FTN_1252 Choloylglycine hydrolase family protein, Francisella tularensis

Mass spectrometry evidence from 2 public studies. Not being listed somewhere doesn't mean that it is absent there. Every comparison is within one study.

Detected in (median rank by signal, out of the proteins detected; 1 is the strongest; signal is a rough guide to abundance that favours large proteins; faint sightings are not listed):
  cultured cells  no. 650 of 1300 (1 study)

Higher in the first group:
  membrane-enriched fraction of Francisella tularensis subsp. novicida U112 cultures | lpxD1 null mutant vs wild type, both at 18 °C | 1.8x (n=3)
  membrane-enriched fraction of Francisella tularensis subsp. novicida U112 cultures | lpxD1 null mutant vs wild type, both at 25 °C | 1.9x (n=3)